Zea mays ZEAMMB73_Zm00001d013086 – 40S ribosomal protein S18 [A0A1D6GFP8]

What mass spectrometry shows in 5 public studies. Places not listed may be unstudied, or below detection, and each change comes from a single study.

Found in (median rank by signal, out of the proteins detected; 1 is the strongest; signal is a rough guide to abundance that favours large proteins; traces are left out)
  root (Zea mays with Herbaspirillum seropedicae) — rank 300 of 1000 (1 study)
  leaf — rank 400 of 1700 (1 study)
  leaf (Zea mays with Bipolaris maydis) — rank 360 of 680 (1 study)
  root — rank 860 of 3700 (2 studies, 660 to 1100)

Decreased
  water stress vs well-watered, in leaves of drought-sensitive popcorn inbred line L61 (Zea mays var. everta): 6.2x (n=3)